== Glycine max GLYMA_15G267100 (40S ribosomal protein SA) ==

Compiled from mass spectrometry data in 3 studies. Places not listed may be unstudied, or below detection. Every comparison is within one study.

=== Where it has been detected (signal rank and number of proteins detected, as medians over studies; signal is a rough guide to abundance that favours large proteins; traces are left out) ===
root	no. 770 of 5500 (1 study)
leaf	no. 1100 of 7200 (1 study)

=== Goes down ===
first trifoliate leaves of soybean (Williams 82) seedlings grown hydroponically; low phosphate vs high phosphate: 1.9x (n=3)